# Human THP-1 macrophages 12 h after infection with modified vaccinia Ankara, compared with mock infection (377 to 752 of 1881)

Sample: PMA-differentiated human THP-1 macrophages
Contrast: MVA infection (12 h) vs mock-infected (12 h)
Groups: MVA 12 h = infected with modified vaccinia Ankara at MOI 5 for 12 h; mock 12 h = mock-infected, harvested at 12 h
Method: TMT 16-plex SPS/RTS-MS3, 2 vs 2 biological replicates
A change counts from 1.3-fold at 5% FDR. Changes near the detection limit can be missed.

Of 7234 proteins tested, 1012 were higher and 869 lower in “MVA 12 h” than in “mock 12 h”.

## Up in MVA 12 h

| gene | protein | fold |
| --- | --- | --- |
| PSMB9 | Proteasome subunit beta type-9 | 2.2x |
| CCN1 | CCN family member 1 | 2.1x |
| SLC2A5 | Solute carrier family 2, facilitated glucose transporter member 5 | 2.1x |
| TGFBI | Transforming growth factor-beta-induced protein ig-h3 | 2.1x |
| ERMAP | Erythroid membrane-associated protein | 2.1x |
| THBS1 | Thrombospondin-1 | 2.1x |
| TSPO | Translocator protein | 2.1x |
| DAD1 | Dolichyl-diphosphooligosaccharide--protein glycosyltransferase subunit DAD1 | 2.1x |
| CIT | Citron Rho-interacting kinase | 2.1x |
| NDUFA11 | NADH dehydrogenase [ubiquinone] 1 alpha subcomplex subunit 11 | 2.1x |
| RRM1 | Ribonucleoside-diphosphate reductase large subunit | 2.1x |
| PEX16 | Peroxisomal membrane protein PEX16 | 2x |
| SLC4A3 | Anion exchange protein 3 | 2x |
| MT-CO2 | Cytochrome c oxidase subunit 2 | 2x |
| ANXA3 | Annexin A3 | 2x |
| MYO9A | Unconventional myosin-IXa | 2x |
| H1-2 | Histone H1.2 | 1.9x |
| C3 | Complement C3 | 1.9x |
| GNB4 | Guanine nucleotide-binding protein subunit beta-4 | 1.9x |
| SPRYD4 | SPRY domain-containing protein 4 | 1.9x |
| IBA57 | Iron-sulfur cluster assembly factor IBA57, mitochondrial | 1.9x |
| GBP4 | Guanylate-binding protein 4 | 1.9x |
| JUN | Transcription factor Jun | 1.9x |
| ADGRL3 | Adhesion G protein-coupled receptor L3 | 1.9x |
| FOS | Protein c-Fos | 1.9x |
| EMP3 | Epithelial membrane protein 3 | 1.9x |
| IFIH1 | Interferon-induced helicase C domain-containing protein 1 | 1.9x |
| DHX58 | ATP-dependent RNA helicase DHX58 | 1.9x |
| NIPSNAP3B | Protein NipSnap homolog 3B | 1.9x |
| EMB | Embigin | 1.9x |
| EEF1E1 | Eukaryotic translation elongation factor 1 epsilon-1 | 1.8x |
| FCGR1A | High affinity immunoglobulin gamma Fc receptor I | 1.8x |
| OGFOD3 | 2-oxoglutarate and iron-dependent oxygenase domain-containing protein 3 | 1.8x |
| ANXA6 | Annexin A6 | 1.8x |
| HSPA6 | Heat shock 70 kDa protein 6 | 1.8x |
| SLC2A1 | Solute carrier family 2, facilitated glucose transporter member 1 | 1.8x |
| INSR | Insulin receptor | 1.8x |
| PTPRB | Receptor-type tyrosine-protein phosphatase beta | 1.8x |
| MPO | Myeloperoxidase | 1.8x |
| PDK1 | [Pyruvate dehydrogenase (acetyl-transferring)] kinase isozyme 1, mitochondrial | 1.8x |
| CD38 | ADP-ribosyl cyclase/cyclic ADP-ribose hydrolase 1 | 1.8x |
| STARD7 | StAR-related lipid transfer protein 7, mitochondrial | 1.8x |
| RUSC1 | AP-4 complex accessory subunit RUSC1 | 1.8x |
| PCYOX1 | Prenylcysteine oxidase 1 | 1.8x |
| H1-3 | Histone H1.3 | 1.8x |
| CES3 | Carboxylesterase 3 | 1.8x |
| BCAT2 | Branched-chain-amino-acid aminotransferase, mitochondrial | 1.8x |
| KCNAB2 | Voltage-gated potassium channel subunit beta-2 | 1.8x |
| ALDH2 | Aldehyde dehydrogenase, mitochondrial | 1.8x |
| NADK2 | NAD kinase 2, mitochondrial | 1.7x |
| BST1 | ADP-ribosyl cyclase/cyclic ADP-ribose hydrolase 2 | 1.7x |
| MITD1 | MIT domain-containing protein 1 | 1.7x |
| ACOT8 | Acyl-coenzyme A thioesterase 8 | 1.7x |
| COQ5 | 2-methoxy-6-polyprenyl-1,4-benzoquinol methylase, mitochondrial | 1.7x |
| FLNC | Filamin-C | 1.7x |
| SPN | Leukosialin | 1.7x |
| GGT2P | Inactive glutathione hydrolase 2 | 1.7x |
| ZC3HAV1 | Zinc finger CCCH-type antiviral protein 1 | 1.7x |
| SLC44A1 | Choline transporter-like protein 1 | 1.7x |
| SLC25A13 | Electrogenic aspartate/glutamate antiporter SLC25A13, mitochondrial | 1.7x |
| MRPS24 | Small ribosomal subunit protein uS3m | 1.7x |
| ECI1 | Enoyl-CoA delta isomerase 1, mitochondrial | 1.7x |
| SNRPE | Small nuclear ribonucleoprotein E | 1.7x |
| RRAS2 | Ras-related protein R-Ras2 | 1.7x |
| SERPINE2 | Glia-derived nexin | 1.7x |
| KCNAB1 | Voltage-gated potassium channel subunit beta-1 | 1.7x |
| TONSL | Tonsoku-like protein | 1.7x |
| ARL2 | ADP-ribosylation factor-like protein 2 | 1.7x |
| ADAMTS1 | A disintegrin and metalloproteinase with thrombospondin motifs 1 | 1.7x |
| MRPL19 | Large ribosomal subunit protein bL19m | 1.7x |
| ECH1 | Delta(3,5)-Delta(2,4)-dienoyl-CoA isomerase, mitochondrial | 1.7x |
| PPARD | Peroxisome proliferator-activated receptor delta | 1.7x |
| GNAQ | Guanine nucleotide-binding protein G(q) subunit alpha | 1.7x |
| THEM4 | Acyl-coenzyme A thioesterase THEM4 | 1.7x |
| APOBEC3C | DNA dC->dU-editing enzyme APOBEC-3C | 1.7x |
| TOMM22 | Mitochondrial import receptor subunit TOM22 homolog | 1.7x |
| H1-6 | Histone H1t | 1.7x |
| EDEM1 | ER degradation-enhancing alpha-mannosidase-like protein 1 | 1.7x |
| PCYOX1L | Prenylcysteine oxidase 1-like | 1.7x |
| RAB23 | Ras-related protein Rab-23 | 1.7x |
| MCM7 | DNA replication licensing factor MCM7 | 1.7x |
| H1-5 | Histone H1.5 | 1.7x |
| SLC2A14 | Solute carrier family 2, facilitated glucose transporter member 14 | 1.7x |
| COG6 | Conserved oligomeric Golgi complex subunit 6 | 1.7x |
| AZU1 | Azurocidin | 1.7x |
| GCA | Grancalcin | 1.7x |
| MRPL38 | Large ribosomal subunit protein mL38 | 1.7x |
| ITGAL | Integrin alpha-L | 1.7x |
| UQCR10 | Cytochrome b-c1 complex subunit 9 | 1.7x |
| ATP5F1C | ATP synthase F(1) complex subunit gamma, mitochondrial | 1.7x |
| EMC2 | ER membrane protein complex subunit 2 | 1.7x |
| BCS1L | Mitochondrial chaperone BCS1 | 1.7x |
| PHB2 | Prohibitin-2 | 1.7x |
| VPS45 | Vacuolar protein sorting-associated protein 45 | 1.7x |
| MMAB | Corrinoid adenosyltransferase MMAB | 1.7x |
| EPDR1 | Mammalian ependymin-related protein 1 | 1.7x |
| IGF1R | Insulin-like growth factor 1 receptor | 1.7x |
| CNPY4 | Protein canopy homolog 4 | 1.7x |
| BCKDHB | 2-oxoisovalerate dehydrogenase subunit beta, mitochondrial | 1.7x |
| TMEM106A | Transmembrane protein 106A | 1.6x |
| CENPU | Centromere protein U | 1.6x |
| UFSP2 | Ufm1-specific protease 2 | 1.6x |
| MMS22L | Protein MMS22-like | 1.6x |
| APMAP | Adipocyte plasma membrane-associated protein | 1.6x |
| PRSS12 | Neurotrypsin | 1.6x |
| ALDH1L2 | Mitochondrial 10-formyltetrahydrofolate dehydrogenase | 1.6x |
| ERO1A | ERO1-like protein alpha | 1.6x |
| SLC25A10 | Mitochondrial dicarboxylate carrier | 1.6x |
| AAAS | Aladin | 1.6x |
| RFC5 | Replication factor C subunit 5 | 1.6x |
| MYH10 | Myosin-10 | 1.6x |
| TIMM17B | Mitochondrial import inner membrane translocase subunit Tim17-B | 1.6x |
| EFR3A | Protein EFR3 homolog A | 1.6x |
| PCMTD1 | Protein-L-isoaspartate O-methyltransferase domain-containing protein 1 | 1.6x |
| GGH | Gamma-glutamyl hydrolase | 1.6x |
| MRPL48 | Large ribosomal subunit protein mL48 | 1.6x |
| NIPSNAP1 | Protein NipSnap homolog 1 | 1.6x |
| NDUFAF3 | NADH dehydrogenase [ubiquinone] 1 alpha subcomplex assembly factor 3 | 1.6x |
| ANXA7 | Annexin A7 | 1.6x |
| ATL1 | Atlastin-1 | 1.6x |
| ACSS3 | Acyl-CoA synthetase short-chain family member 3, mitochondrial | 1.6x |
| GANAB | Neutral alpha-glucosidase AB | 1.6x |
| NIPSNAP3A | Protein NipSnap homolog 3A | 1.6x |
| OXCT1 | Succinyl-CoA:3-ketoacid coenzyme A transferase 1, mitochondrial | 1.6x |
| SLC25A5 | ADP/ATP translocase 2 | 1.6x |
| SLC25A15 | Mitochondrial ornithine transporter 1 | 1.6x |
| MRPL39 | Large ribosomal subunit protein mL39 | 1.6x |
| ALDH6A1 | Methylmalonate-semialdehyde/malonate-semialdehyde dehydrogenase [acylating], mitochondrial | 1.6x |
| ITGA4 | Integrin alpha-4 | 1.6x |
| IGFBP5 | Insulin-like growth factor-binding protein 5 | 1.6x |
| PIGU | GPI-anchor transamidase component PIGU | 1.6x |
| CRELD2 | Protein disulfide isomerase CRELD2 | 1.6x |
| RRAGB | Ras-related GTP-binding protein B | 1.6x |
| VNN2 | Pantetheine hydrolase VNN2 | 1.6x |
| GOT2 | Aspartate aminotransferase, mitochondrial | 1.6x |
| MCM5 | DNA replication licensing factor MCM5 | 1.6x |
| TOM1L2 | TOM1-like protein 2 | 1.6x |
| NARS2 | Asparaginyl-tRNA synthetase | 1.6x |
| ADGRL2 | Adhesion G protein-coupled receptor L2 | 1.6x |
| RAB33A | Ras-related protein Rab-33A | 1.6x |
| FOXRED1 | FAD-dependent oxidoreductase domain-containing protein 1 | 1.6x |
| L2HGDH | L-2-hydroxyglutarate dehydrogenase, mitochondrial | 1.6x |
| TMEM11 | Transmembrane protein 11, mitochondrial | 1.6x |
| H2BC18 | Histone H2B type 2-F | 1.6x |
| EHHADH | Peroxisomal bifunctional enzyme | 1.6x |
| TOR2A | Torsin-2A | 1.6x |
| SLC30A1 | Proton-coupled zinc antiporter SLC30A1 | 1.6x |
| H2AC21 | Histone H2A type 2-B | 1.6x |
| PIGK | GPI-anchor transamidase | 1.6x |
| CYBB | NADPH oxidase 2 | 1.6x |
| PRKD3 | Serine/threonine-protein kinase D3 | 1.6x |
| H6PD | GDH/6PGL endoplasmic bifunctional protein | 1.6x |
| SYPL1 | Synaptophysin-like protein 1 | 1.6x |
| GNB1 | Guanine nucleotide-binding protein G(I)/G(S)/G(T) subunit beta-1 | 1.6x |
| H2BC26 | Histone H2B type 3-B | 1.6x |
| CPNE7 | Copine-7 | 1.6x |
| COQ3 | Ubiquinone biosynthesis O-methyltransferase, mitochondrial | 1.6x |
| H3C1 | Histone H3.1 | 1.6x |
| MGST3 | Glutathione S-transferase 3, mitochondrial | 1.6x |
| SLC16A1 | Monocarboxylate transporter 1 | 1.6x |
| PON2 | Serum paraoxonase/arylesterase 2 | 1.6x |
| DIPK2A | Divergent protein kinase domain 2A | 1.6x |
| CHTF18 | Chromosome transmission fidelity protein 18 homolog | 1.6x |
| GNB2 | Guanine nucleotide-binding protein G(I)/G(S)/G(T) subunit beta-2 | 1.6x |
| GCDH | Glutaryl-CoA dehydrogenase, mitochondrial | 1.6x |
| H2AZ2 | Histone H2A.V | 1.6x |
| HSPA1L | Heat shock 70 kDa protein 1-like | 1.6x |
| CACNA2D1 | Voltage-dependent calcium channel subunit alpha-2/delta-1 | 1.6x |
| ACACB | Acetyl-CoA carboxylase 2 | 1.6x |
| GOLGA7 | Golgin subfamily A member 7 | 1.6x |
| CCDC186 | Coiled-coil domain-containing protein 186 | 1.6x |
| OCIAD2 | OCIA domain-containing protein 2 | 1.6x |
| ERP29 | Endoplasmic reticulum resident protein 29 | 1.6x |
| STK16 | Serine/threonine-protein kinase 16 | 1.6x |
| CPM | Carboxypeptidase M | 1.6x |
| ATP8B2 | Phospholipid-transporting ATPase ID | 1.6x |
| SLC25A11 | Mitochondrial 2-oxoglutarate/malate carrier protein | 1.6x |
| SLC25A12 | Electrogenic aspartate/glutamate antiporter SLC25A12, mitochondrial | 1.6x |
| SLC35B2 | Adenosine 3'-phospho 5'-phosphosulfate transporter 1 | 1.6x |
| CPNE2 | Copine-2 | 1.6x |
| MRPL21 | Large ribosomal subunit protein bL21m | 1.6x |
| EXOSC9 | Exosome complex component RRP45 | 1.6x |
| ERLEC1 | Endoplasmic reticulum lectin 1 | 1.6x |
| ANXA4 | Annexin A4 | 1.6x |
| TMLHE | Trimethyllysine dioxygenase, mitochondrial | 1.5x |
| FECH | Ferrochelatase, mitochondrial | 1.5x |
| GPX7 | Glutathione peroxidase 7 | 1.5x |

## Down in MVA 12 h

| symbol | protein name | fold |
| --- | --- | --- |
| HLX | H2.0-like homeobox protein | 2.2x |
| ZER1 | Protein zer-1 homolog | 2.1x |
| FRMD8 | FERM domain-containing protein 8 | 2.1x |
| RGS3 | Regulator of G-protein signaling 3 | 2.1x |
| LBH | Protein LBH | 2.1x |
| TET3 | Methylcytosine dioxygenase TET3 | 2.1x |
| GSE1 | Genetic suppressor element 1 | 2.1x |
| ZCCHC2 | Zinc finger CCHC domain-containing protein 2 | 2.1x |
| RAB11FIP4 | Rab11 family-interacting protein 4 | 2.1x |
| BIN3 | Bridging integrator 3 | 2.1x |
| TENT2 | Poly(A) RNA polymerase GLD2 | 2.1x |
| LMO4 | LIM domain transcription factor LMO4 | 2.1x |
| KDM6B | Lysine-specific demethylase 6B | 2.1x |
| MKRN1 | E3 ubiquitin-protein ligase makorin-1 | 2.1x |
| RFWD3 | E3 ubiquitin-protein ligase RFWD3 | 2.1x |
| HMG20B | SWI/SNF-related matrix-associated actin-dependent regulator of chromatin subfamily E member 1-related | 2.1x |
| NECTIN3 | Nectin-3 | 2.1x |
| ZKSCAN1 | Zinc finger protein with KRAB and SCAN domains 1 | 2.1x |
| CTSL | Procathepsin L | 2x |
| PLD3 | 5'-3' exonuclease PLD3 | 2x |
| FCRLA | Fc receptor-like A | 2x |
| SERPINB2 | Plasminogen activator inhibitor 2 | 2x |
| ATP6AP2 | Renin receptor | 2x |
| SPOP | Speckle-type POZ protein | 2x |
| NR2C1 | Nuclear receptor subfamily 2 group C member 1 | 2x |
| HMGXB3 | HMG domain-containing protein 3 | 2x |
| NES | Nestin | 2x |
| CSNK1D | Casein kinase I isoform delta | 2x |
| SLCO2B1 | Solute carrier organic anion transporter family member 2B1 | 2x |
| AZI2 | 5-azacytidine-induced protein 2 | 2x |
| CYBA | Cytochrome b-245 light chain | 2x |
| IGFBP3 | Insulin-like growth factor-binding protein 3 | 2x |
| KIFC3 | Kinesin-like protein KIFC3 | 2x |
| LRR1 | Leucine-rich repeat protein 1 | 2x |
| APPBP2 | Amyloid protein-binding protein 2 | 2x |
| SMAP2 | Stromal membrane-associated protein 2 | 2x |
| SLITRK4 | SLIT and NTRK-like protein 4 | 2x |
| PLXNA3 | Plexin-A3 | 2x |
| ECM1 | Extracellular matrix protein 1 | 2x |
| MARCHF6 | E3 ubiquitin-protein ligase MARCHF6 | 2x |
| SORL1 | Sortilin-related receptor | 2x |
| DDX56 | Probable ATP-dependent RNA helicase DDX56 | 2x |
| CEBPD | CCAAT/enhancer-binding protein delta | 2x |
| TBKBP1 | TANK-binding kinase 1-binding protein 1 | 1.9x |
| AGRN | Agrin | 1.9x |
| LAMC1 | Laminin subunit gamma-1 | 1.9x |
| DDA1 | DET1- and DDB1-associated protein 1 | 1.9x |
| KNOP1 | Lysine-rich nucleolar protein 1 | 1.9x |
| LRP12 | Low-density lipoprotein receptor-related protein 12 | 1.9x |
| MAP3K1 | Mitogen-activated protein kinase kinase kinase 1 | 1.9x |
| KLHL42 | Kelch-like protein 42 | 1.9x |
| ZNF106 | Zinc finger protein 106 | 1.9x |
| SIL1 | Nucleotide exchange factor SIL1 | 1.9x |
| ITPRIPL2 | Inositol 1,4,5-trisphosphate receptor-interacting protein-like 2 | 1.9x |
| LIN54 | Protein lin-54 homolog | 1.9x |
| USP53 | Ubiquitin carboxyl-terminal hydrolase 53 | 1.9x |
| RNF146 | E3 ubiquitin-protein ligase RNF146 | 1.9x |
| SEC14L2 | SEC14-like protein 2 | 1.9x |
| MIER2 | Mesoderm induction early response protein 2 | 1.9x |
| NDRG2 | Protein NDRG2 | 1.9x |
| GABARAPL2 | Gamma-aminobutyric acid receptor-associated protein-like 2 | 1.9x |
| ELL2 | RNA polymerase II elongation factor ELL2 | 1.9x |
| ASXL2 | Putative Polycomb group protein ASXL2 | 1.9x |
| FAT1 | Protocadherin Fat 1 | 1.9x |
| CWC25 | Pre-mRNA-splicing factor CWC25 homolog | 1.9x |
| EIF4EBP2 | Eukaryotic translation initiation factor 4E-binding protein 2 | 1.9x |
| CEP350 | Centrosome-associated protein 350 | 1.9x |
| JUND | Transcription factor JunD | 1.9x |
| EIF1B | Eukaryotic translation initiation factor 1b | 1.9x |
| IFI30 | Gamma-interferon-inducible lysosomal thiol reductase | 1.9x |
| BTBD1 | BTB/POZ domain-containing protein 1 | 1.9x |
| C19orf53 | Leydig cell tumor 10 kDa protein homolog | 1.9x |
| MFSD2A | Sodium-dependent lysophosphatidylcholine symporter 1 | 1.9x |
| PINLYP | phospholipase A2 inhibitor and Ly6/PLAUR domain-containing protein | 1.9x |
| FYTTD1 | UAP56-interacting factor | 1.9x |
| UTP14A | U3 small nucleolar RNA-associated protein 14 homolog A | 1.9x |
| B4GALT1 | Beta-1,4-galactosyltransferase 1 | 1.9x |
| MAP1LC3B | Microtubule-associated protein 1 light chain 3 beta | 1.9x |
| DDX49 | Probable ATP-dependent RNA helicase DDX49 | 1.9x |
| C1orf122 | Uncharacterized protein C1orf122 | 1.9x |
| TNIP2 | TNFAIP3-interacting protein 2 | 1.9x |
| CDK4 | Cyclin-dependent kinase 4 | 1.8x |
| LRIG2 | Leucine-rich repeats and immunoglobulin-like domains protein 2 | 1.8x |
| RPS6KC1 | Ribosomal protein S6 kinase delta-1 | 1.8x |
| PPP1R8 | Nuclear inhibitor of protein phosphatase 1 | 1.8x |
| SENP5 | Sentrin-specific protease 5 | 1.8x |
| WIPF1 | WAS/WASL-interacting protein family member 1 | 1.8x |
| DUSP14 | Dual specificity protein phosphatase 14 | 1.8x |
| MAF1 | Repressor of RNA polymerase III transcription MAF1 homolog | 1.8x |
| GTSF1 | Gametocyte-specific factor 1 | 1.8x |
| ARL2BP | ADP-ribosylation factor-like protein 2-binding protein | 1.8x |
| QKI | KH domain-containing RNA-binding protein QKI | 1.8x |
| CRIPT | Cysteine-rich PDZ-binding protein | 1.8x |
| STAT3 | Signal transducer and activator of transcription 3 | 1.8x |
| CAPN15 | Calpain-15 | 1.8x |
| MED8 | Mediator of RNA polymerase II transcription subunit 8 | 1.8x |
| CIZ1 | Cip1-interacting zinc finger protein | 1.8x |
| LIPA | Lysosomal acid lipase/cholesteryl ester hydrolase | 1.8x |
| CD163 | Scavenger receptor cysteine-rich type 1 protein M130 | 1.8x |
| SPTY2D1 | Protein SPT2 homolog | 1.8x |
| NPL | N-acetylneuraminate lyase | 1.8x |
| SETD5 | Histone-lysine N-methyltransferase SETD5 | 1.8x |
| MAFG | Transcription factor MafG | 1.8x |
| FNIP1 | Folliculin-interacting protein 1 | 1.8x |
| GZF1 | GDNF-inducible zinc finger protein 1 | 1.8x |
| IRF2 | Interferon regulatory factor 2 | 1.8x |
| HDAC9 | Histone deacetylase 9 | 1.8x |
| SELENOS | Selenoprotein S | 1.8x |
| RFX7 | DNA-binding protein RFX7 | 1.8x |
| ATXN7L3B | Ataxin-7-like protein 3B | 1.8x |
| UBE2B | Ubiquitin-conjugating enzyme E2 B | 1.8x |
| HECTD3 | E3 ubiquitin-protein ligase HECTD3 | 1.8x |
| MRTFA | Myocardin-related transcription factor A | 1.8x |
| ZC3H12C | Probable ribonuclease ZC3H12C | 1.8x |
| MGLL | Monoglyceride lipase | 1.8x |
| ICAM5 | Intercellular adhesion molecule 5 | 1.7x |
| NBR1 | Next to BRCA1 gene 1 protein | 1.7x |
| GAB2 | GRB2-associated-binding protein 2 | 1.7x |
| AGT | Angiotensinogen | 1.7x |
| STK38L | Serine/threonine-protein kinase 38-like | 1.7x |
| FAM20C | Extracellular serine/threonine protein kinase FAM20C | 1.7x |
| ASAH1 | Acid ceramidase | 1.7x |
| LIMD2 | LIM domain-containing protein 2 | 1.7x |
| SNAPC3 | snRNA-activating protein complex subunit 3 | 1.7x |
| HECA | Headcase protein homolog | 1.7x |
| TNKS1BP1 | 182 kDa tankyrase-1-binding protein | 1.7x |
| IGF2R | Cation-independent mannose-6-phosphate receptor | 1.7x |
| SAMD9L | Sterile alpha motif domain-containing protein 9-like | 1.7x |
| PEA15 | Astrocytic phosphoprotein PEA-15 | 1.7x |
| KHNYN | Protein KHNYN | 1.7x |
| AKAP11 | A-kinase anchor protein 11 | 1.7x |
| RNF34 | E3 ubiquitin-protein ligase RNF34 | 1.7x |
| CCDC32 | Coiled-coil domain-containing protein 32 | 1.7x |
| RRP7A | Ribosomal RNA-processing protein 7 homolog A | 1.7x |
| GNPTG | N-acetylglucosamine-1-phosphotransferase subunit gamma | 1.7x |
| TSR3 | 18S rRNA aminocarboxypropyltransferase | 1.7x |
| TMEM59 | Transmembrane protein 59 | 1.7x |
| SCOC | Short coiled-coil protein | 1.7x |
| XYLT1 | Xylosyltransferase 1 | 1.7x |
| NYNRIN | Protein NYNRIN | 1.7x |
| UTP25 | U3 small nucleolar RNA-associated protein 25 homolog | 1.7x |
| CNTLN | Centlein | 1.7x |
| MEF2D | Myocyte-specific enhancer factor 2D | 1.7x |
| ATF7 | Cyclic AMP-dependent transcription factor ATF-7 | 1.7x |
| DCBLD2 | Discoidin, CUB and LCCL domain-containing protein 2 | 1.7x |
| APP | Amyloid-beta precursor protein | 1.7x |
| MEF2C | Myocyte-specific enhancer factor 2C | 1.7x |
| RAPGEF2 | Rap guanine nucleotide exchange factor 2 | 1.7x |
| RAVER1 | Ribonucleoprotein PTB-binding 1 | 1.7x |
| TGFB3 | Transforming growth factor beta-3 proprotein | 1.7x |
| SECISBP2 | Selenocysteine insertion sequence-binding protein 2 | 1.7x |
| FBLIM1 | Filamin-binding LIM protein 1 | 1.7x |
| NOSIP | Nitric oxide synthase-interacting protein | 1.7x |
| YTHDF2 | YTH domain-containing family protein 2 | 1.7x |
| FEZ2 | Fasciculation and elongation protein zeta-2 | 1.7x |
| CLEC11A | C-type lectin domain family 11 member A | 1.7x |
| CGGBP1 | CGG triplet repeat-binding protein 1 | 1.7x |
| FPGS | Folylpolyglutamate synthase, mitochondrial | 1.7x |
| PALS1 | Protein PALS1 | 1.7x |
| NOP14 | Nucleolar protein 14 | 1.7x |
| ADD1 | Alpha-adducin | 1.7x |
| BOLA1 | BolA-like protein 1 | 1.7x |
| COL7A1 | Collagen alpha-1(VII) chain | 1.7x |
| ESS2 | Splicing factor ESS-2 homolog | 1.7x |
| UBXN2B | UBX domain-containing protein 2B | 1.7x |
| CEP57L1 | Centrosomal protein CEP57L1 | 1.7x |
| PDCD4 | Programmed cell death protein 4 | 1.7x |
| PHLDA1 | Pleckstrin homology-like domain family A member 1 | 1.7x |
| FBXL6 | F-box/LRR-repeat protein 6 | 1.7x |
| ZNF706 | Zinc finger protein 706 | 1.7x |
| SGMS1 | Phosphatidylcholine:ceramide cholinephosphotransferase 1 | 1.7x |
| PMM1 | Phosphomannomutase 1 | 1.6x |
| AKNA | Microtubule organization protein AKNA | 1.6x |
| PARVA | Alpha-parvin | 1.6x |
| PRRC2B | Protein PRRC2B | 1.6x |
| UBE2W | Ubiquitin-conjugating enzyme E2 W | 1.6x |
| MAN1C1 | Mannosyl-oligosaccharide 1,2-alpha-mannosidase IC | 1.6x |
| SNX19 | Sorting nexin-19 | 1.6x |
| SPRED1 | Sprouty-related, EVH1 domain-containing protein 1 | 1.6x |
| SLC1A3 | Excitatory amino acid transporter 1 | 1.6x |
| ZC3H3 | Zinc finger CCCH domain-containing protein 3 | 1.6x |
| HDAC5 | Histone deacetylase 5 | 1.6x |
| RNF111 | E3 ubiquitin-protein ligase Arkadia | 1.6x |
| ZNF646 | Zinc finger protein 646 | 1.6x |
| PHLDB1 | Pleckstrin homology-like domain family B member 1 | 1.6x |
| RXRB | Retinoic acid receptor RXR-beta | 1.6x |
| VHL | von Hippel-Lindau disease tumor suppressor | 1.6x |
| MAFB | Transcription factor MafB | 1.6x |
| WWP2 | NEDD4-like E3 ubiquitin-protein ligase WWP2 | 1.6x |